PA3017, Universal stress protein, Pseudomonas aeruginosa

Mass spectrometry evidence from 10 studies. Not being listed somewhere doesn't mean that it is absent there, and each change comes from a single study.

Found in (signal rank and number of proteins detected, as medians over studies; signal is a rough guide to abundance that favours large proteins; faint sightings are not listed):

- cultured cells — rank 980 of 2800 (9 studies, middle half 560 to 1300)
- cultured cells (Pseudomonas aeruginosa with Pseudomonas phage phiKZ) — rank 2000 of 3300 (1 study)

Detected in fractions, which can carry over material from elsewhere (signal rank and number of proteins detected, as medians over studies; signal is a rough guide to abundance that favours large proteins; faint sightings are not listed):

- cultured cells, soluble fraction — rank 600 of 2200 (1 study)

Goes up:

- Pseudomonas aeruginosa cultured in LB medium to early stationary phase | oxaborole-resistant mutant 7 vs wild type | 1.5× (n=4)
- Pseudomonas aeruginosa PAO1 cells | 10 µM D3 vs DMSO | 1.9× (n=4)